# Xenopus laevis lsm14b-a – Protein LSM14 homolog B-A

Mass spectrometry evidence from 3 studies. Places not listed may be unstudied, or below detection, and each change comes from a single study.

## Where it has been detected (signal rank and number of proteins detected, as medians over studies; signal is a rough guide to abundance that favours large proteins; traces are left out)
- oocytes | rank 880 of 5100 (1 study)

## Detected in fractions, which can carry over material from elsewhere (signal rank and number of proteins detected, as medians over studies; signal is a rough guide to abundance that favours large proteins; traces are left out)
- egg extract, sucrose gradient fraction | rank 39 of 2000 (1 study)

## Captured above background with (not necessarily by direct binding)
- hnRNP antibody IP vs control IgG IP, in immunoprecipitates from size-exclusion void fractions of formaldehyde-crosslinked stage II Xenopus laevis oocyte lysate: 5-fold (n=4)
- Staufen antibody IP vs control IgG IP, in immunoprecipitates from size-exclusion void fractions of formaldehyde-crosslinked stage II Xenopus laevis oocyte lysate: 8-fold (n=4)